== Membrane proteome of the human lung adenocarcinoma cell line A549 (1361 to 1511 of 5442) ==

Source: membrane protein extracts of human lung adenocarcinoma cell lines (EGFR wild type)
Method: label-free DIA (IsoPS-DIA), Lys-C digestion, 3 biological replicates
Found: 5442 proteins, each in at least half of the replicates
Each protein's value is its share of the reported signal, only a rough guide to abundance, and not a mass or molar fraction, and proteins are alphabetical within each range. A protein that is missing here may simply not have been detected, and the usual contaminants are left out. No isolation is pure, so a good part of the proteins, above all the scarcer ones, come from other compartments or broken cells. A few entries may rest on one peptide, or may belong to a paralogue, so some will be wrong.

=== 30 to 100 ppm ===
Mitochondrial potassium channel ATP-binding subunit (ABCB8): known location: mitochondrion; Short/branched chain specific acyl-CoA dehydrogenase, mitochondrial (ACADSB): known location: mitochondrion; Low molecular weight phosphotyrosine protein phosphatase (ACP1): known location: cytoplasm; Lysosomal acid phosphatase (ACP2): known location: lysosome; Acetyl-coenzyme A synthetase 2-like, mitochondrial (ACSS1): known location: mitochondrion; Ferroptosis suppressor protein 1 (AIFM2): known location: lipid droplet and cell membrane; Alpha-1,2-mannosyltransferase ALG9 (ALG9): known location: endoplasmic reticulum; AP-2 complex subunit alpha-2 (AP2A2): known location: cell membrane and membrane; Apoptosis inhibitor 5 (API5): known location: nucleus and cytoplasm; Rho GDP-dissociation inhibitor 1 (ARHGDIA): known location: cytoplasm; Plasma membrane calcium-transporting ATPase 4 (ATP2B4): known location: cell membrane and cell projection; ATP synthase F(0) complex subunit f, mitochondrial (ATP5MF): known location: mitochondrion; Beta-1,3-galactosyltransferase 6 (B3GALT6): known location: Golgi; Beta-1,4-galactosyltransferase 7 (B4GALT7): known location: Golgi; Bone morphogenetic protein receptor type-1A (BMPR1A): known location: cell membrane and cell surface; Uncharacterized protein C17orf107 (C17orf107); Guided entry of tail-anchored proteins factor CAMLG (CAMLG): known location: endoplasmic reticulum; Coiled-coil domain-containing protein 167 (CCDC167): known location: membrane; Coiled-coil domain-containing protein 90B, mitochondrial (CCDC90B): known location: mitochondrion; Programmed cell death 1 ligand 1 (CD274): known location: cell membrane and early endosome membrane; Cell adhesion molecule CEACAM1 (CEACAM1): known location: cell membrane and lateral cell membrane; Liver carboxylesterase 1 (CES1): known location: endoplasmic reticulum and cytoplasm; ATP-dependent Clp protease proteolytic subunit, mitochondrial (CLPP): known location: mitochondrion; Collagen alpha-1(XV) chain (COL15A1): known location: secreted and extracellular space.
Collagen alpha-1(XVIII) chain (COL18A1): known location: secreted and extracellular space; Coatomer subunit beta (COPB1): known location: cytoplasm and Golgi; Coatomer subunit epsilon (COPE): known location: cytoplasm and Golgi; Casein kinase I isoform gamma-1 (CSNK1G1): known location: cytoplasm; 1,25-dihydroxyvitamin D(3) 24-hydroxylase, mitochondrial (CYP24A1): known location: mitochondrion; Aspartate--tRNA ligase, cytoplasmic (DARS1): known location: cytoplasm and cytosol; ATP-dependent RNA helicase DDX1 (DDX1): known location: nucleus and cytoplasm; Probable ATP-dependent RNA helicase DDX6 (DDX6): known location: cytoplasm and p-body; Protein DEK (DEK): known location: nucleus; DnaJ homolog subfamily A member 1 (DNAJA1): known location: membrane and cytoplasm; Desmoplakin (DSP): known location: cell junction and desmosome; Ephrin-A5 (EFNA5): known location: cell membrane and membrane; Eukaryotic translation initiation factor 2 subunit 2 (EIF2S2): known location: cytoplasm and cytosol; Ectonucleotide pyrophosphatase/phosphodiesterase family member 1 (ENPP1): known location: cell membrane and basolateral cell membrane; Peptidyl-prolyl cis-trans isomerase FKBP10 (FKBP10): known location: endoplasmic reticulum; Alpha-(1,6)-fucosyltransferase (FUT8): known location: Golgi; Gamma-aminobutyric acid receptor-associated protein-like 2 (GABARAPL2): known location: cytoplasmic vesicle and autophagosome; Polypeptide N-acetylgalactosaminyltransferase 14 (GALNT14): known location: Golgi; Beta-1,3-galactosyl-O-glycosyl-glycoprotein beta-1,6-N-acetylglucosaminyltransferase 3 (GCNT3): known location: Golgi; Rab GDP dissociation inhibitor beta (GDI2): known location: cytoplasm and membrane; GH3 domain-containing protein (GHDC): known location: endoplasmic reticulum and nucleus; Gap junction alpha-1 protein (GJA1): known location: cell membrane and cell junction; Glutaredoxin-3 (GLRX3): known location: cytoplasm and cytosol; Dihydroxyacetone phosphate acyltransferase (GNPAT): known location: peroxisome.
Hydroxyacyl-coenzyme A dehydrogenase, mitochondrial (HADH): known location: mitochondrion; Histidine--tRNA ligase, cytoplasmic (HARS1): known location: cytoplasm; Beta-hexosaminidase subunit alpha (HEXA): known location: lysosome; HIG1 domain family member 2A, mitochondrial (HIGD2A): known location: mitochondrion; Heme oxygenase 2 (HMOX2): known location: microsome membrane and endoplasmic reticulum; Heterogeneous nuclear ribonucleoprotein L (HNRNPL): known location: nucleus and nucleoplasm; Heterogeneous nuclear ribonucleoprotein M (HNRNPM): known location: nucleus and nucleolus; Heat shock 70 kDa protein 4 (HSPA4): known location: cytoplasm; E3 ubiquitin-protein ligase HUWE1 (HUWE1): known location: cytoplasm and nucleus; Mitochondrial inner membrane protease subunit 2 (IMMP2L): known location: mitochondrion; Phosphatidylinositide phosphatase SAC2 (INPP5F): known location: membrane and clathrin-coated pit; Inositol 1,4,5-trisphosphate-gated calcium channel ITPR1 (ITPR1): known location: endoplasmic reticulum and cytoplasmic vesicle; Inositol 1,4,5-trisphosphate-gated calcium channel ITPR2 (ITPR2): known location: endoplasmic reticulum and cytoplasmic vesicle; Katanin p60 ATPase-containing subunit A-like 2 (KATNAL2): known location: cytoplasm and cytoskeleton; ER lumen protein-retaining receptor 3 (KDELR3): known location: endoplasmic reticulum and Golgi; Glutathione S-transferase LANCL1 (LANCL1): known location: cytoplasm and cell membrane; Leucine--tRNA ligase, cytoplasmic (LARS1): known location: cytoplasm; Lipid droplet assembly factor 1 (LDAF1): known location: endoplasmic reticulum and lipid droplet; Lysosomal acid lipase/cholesteryl ester hydrolase (LIPA): known location: lysosome; Lysophosphatidylcholine acyltransferase 1 (LPCAT1): known location: endoplasmic reticulum and Golgi; Lanosterol synthase (LSS): known location: endoplasmic reticulum; Amine oxidase [flavin-containing] A (MAOA): known location: mitochondrion; DNA replication licensing factor MCM5 (MCM5): known location: nucleus and chromosome; Malate dehydrogenase, cytoplasmic (MDH1): known location: cytoplasm and cytosol.
Multiple epidermal growth factor-like domains protein 9 (MEGF9): known location: membrane; Methylmalonyl-CoA mutase, mitochondrial (MMUT): known location: mitochondrion and cytoplasm; Large ribosomal subunit protein uL14m (MRPL14): known location: mitochondrion; Large ribosomal subunit protein uL4m (MRPL4): known location: mitochondrion; Large ribosomal subunit protein mL46 (MRPL46): known location: mitochondrion; Large ribosomal subunit protein mL51 (MRPL51): known location: mitochondrion; Small ribosomal subunit protein uS9m (MRPS9): known location: mitochondrion; ATP synthase F(0) complex subunit 8 (MT-ATP8): known location: mitochondrion; Cytochrome c oxidase subunit 1 (MT-CO1): known location: mitochondrion; Cytochrome c oxidase subunit 3 (MT-CO3): known location: mitochondrion; NADH-ubiquinone oxidoreductase chain 4 (MT-ND4): known location: mitochondrion; NADH dehydrogenase [ubiquinone] 1 beta subcomplex subunit 1 (NDUFB1): known location: mitochondrion; Pannexin-1 (PANX1): known location: cell membrane and endoplasmic reticulum; Peroxisomal membrane protein PEX13 (PEX13): known location: peroxisome; Phosphatidylinositol N-acetylglucosaminyltransferase subunit A (PIGA): known location: endoplasmic reticulum; Phospholipase D1 (PLD1): known location: cytoplasm and perinuclear region; Procollagen-lysine,2-oxoglutarate 5-dioxygenase 1 (PLOD1): known location: rough endoplasmic reticulum membrane; Plastin-3 (PLS3): known location: cytoplasm; Phospholipid scramblase 1 (PLSCR1): known location: cell membrane and nucleus; Putative beta-actin-like protein 3 (POTEKP): known location: cytoplasm and cytoskeleton; Peptidyl-prolyl cis-trans isomerase F, mitochondrial (PPIF): known location: mitochondrion; cAMP-dependent protein kinase type I-alpha regulatory subunit (PRKAR1A): known location: cell membrane; Protein kinase C alpha type (PRKCA): known location: cytoplasm and cell membrane; Pre-mRNA-processing factor 40 homolog A (PRPF40A): known location: nucleus.
Pre-mRNA-processing-splicing factor 8 (PRPF8): known location: nucleus; Phosphoserine aminotransferase (PSAT1); Proteasome subunit alpha type-5 (PSMA5): known location: cytoplasm and nucleus; 26S proteasome non-ATPase regulatory subunit 2 (PSMD2); Protein tyrosine phosphatase type IVA 1 (PTP4A1): known location: cell membrane and early endosome; Receptor-type tyrosine-protein phosphatase F (PTPRF): known location: membrane; Glutaminyl-peptide cyclotransferase-like protein (QPCTL): known location: Golgi; Ras-related protein Rab-12 (RAB12): known location: recycling endosome membrane and lysosome; Ras-related protein Rab-4B (RAB4B): known location: cell membrane and early endosome membrane; Probable arginine--tRNA ligase, mitochondrial (RARS2): known location: mitochondrion; Retinol dehydrogenase 14 (RDH14); Receptor expression-enhancing protein 3 (REEP3): known location: endoplasmic reticulum; E3 ubiquitin-protein ligase RNF213 (RNF213): known location: cytoplasm and cytosol; Small ribosomal subunit protein eS4, Y isoform 1 (RPS4Y1); Store-operated calcium entry-associated regulatory factor (SARAF): known location: endoplasmic reticulum; Succinate dehydrogenase [ubiquinone] iron-sulfur subunit, mitochondrial (SDHB): known location: mitochondrion; Succinate dehydrogenase cytochrome b560 subunit, mitochondrial (SDHC): known location: mitochondrion; Succinate dehydrogenase [ubiquinone] cytochrome b small subunit, mitochondrial (SDHD): known location: mitochondrion; Splicing factor, proline- and glutamine-rich (SFPQ): known location: nucleus and cytoplasm; Superkiller complex protein 3 (SKIC3): known location: cytoplasm and nucleus; Solute carrier family 12 member 4 (SLC12A4): known location: cell membrane; Solute carrier family 12 member 7 (SLC12A7): known location: cell membrane; Reduced folate transporter (SLC19A1): known location: cell membrane and apical cell membrane; Equilibrative nucleoside transporter 1 (SLC29A1): known location: basolateral cell membrane and apical cell membrane.
Neutral amino acid transporter 9 (SLC38A9): known location: lysosome and late endosome membrane; SAFB-like transcription modulator (SLTM): known location: nucleus; Sorting nexin-3 (SNX3): known location: early endosome and cytoplasmic vesicle; Mitochondrial inner membrane m-AAA protease component paraplegin (SPG7): known location: mitochondrion; Sterol regulatory element-binding protein 2 (SREBF2): known location: endoplasmic reticulum and Golgi; Serine/arginine-rich splicing factor 2 (SRSF2): known location: nucleus and nucleoplasm; Syntaxin-3 (STX3): known location: apical cell membrane and nucleus; Heterogeneous nuclear ribonucleoprotein Q (SYNCRIP): known location: cytoplasm and microsome; Mitochondrial import inner membrane translocase subunit Tim23 (TIMM23/TIMM23B): known location: mitochondrion; Transmembrane protein 131 (TMEM131): known location: membrane; Transmembrane protein 164 (TMEM164): known location: membrane; Transmembrane protein 245 (TMEM245): known location: membrane; Dolichyl-diphosphooligosaccharide--protein glycosyltransferase subunit TMEM258 (TMEM258): known location: membrane and endoplasmic reticulum; DGAT1/2-independent enzyme synthesizing storage lipids (TMEM68): known location: endoplasmic reticulum; Torsin-4A (TOR4A): known location: membrane; Two pore channel protein 1 (TPCN1): known location: lysosome and endosome membrane; Tripartite motif-containing protein 59 (TRIM59): known location: endoplasmic reticulum; Dolichyl-diphosphooligosaccharide--protein glycosyltransferase subunit TUSC3 (TUSC3): known location: endoplasmic reticulum; U2 snRNP-associated SURP motif-containing protein (U2SURP): known location: nucleus; Ubiquitin-like modifier-activating enzyme 1 (UBA1): known location: cytoplasm and mitochondrion; UDP-glucose:glycoprotein glucosyltransferase 2 (UGGT2): known location: endoplasmic reticulum; Ubiquinol-cytochrome c reductase complex assembly factor 2 (UQCC2): known location: mitochondrion; Ubiquinol-cytochrome c reductase complex assembly factor 6 (UQCC6): known location: mitochondrion; Vesicle transport protein USE1 (USE1): known location: endoplasmic reticulum.
Ubiquitin carboxyl-terminal hydrolase 9X (USP9X): known location: cytoplasm and cytosol; UDP-glucuronic acid decarboxylase 1 (UXS1): known location: Golgi; Vacuolar protein sorting-associated protein 18 homolog (VPS18): known location: late endosome membrane and lysosome; Vacuolar protein sorting-associated protein 45 (VPS45): known location: Golgi and endosome membrane; WD repeat-containing protein 1 (WDR1): known location: cytoplasm and cytoskeleton; Wolframin (WFS1): known location: endoplasmic reticulum and cytoplasmic vesicle; Palmitoyltransferase ZDHHC7 (ZDHHC7): known location: Golgi.